**Rhizobium favelukesii LPU83_0907, DUF937 domain-containing protein**

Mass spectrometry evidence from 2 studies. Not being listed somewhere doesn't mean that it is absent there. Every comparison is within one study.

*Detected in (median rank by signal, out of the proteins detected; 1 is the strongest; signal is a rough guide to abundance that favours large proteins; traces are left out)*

• cultured cells: rank 640 of 3300 (1 study)

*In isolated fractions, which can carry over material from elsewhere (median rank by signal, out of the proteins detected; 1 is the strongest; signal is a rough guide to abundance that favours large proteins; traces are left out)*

• cultured cells, membranes: rank 300 of 2800 (1 study)
• cultured cells, cytosol: rank 480 of 1800 (1 study)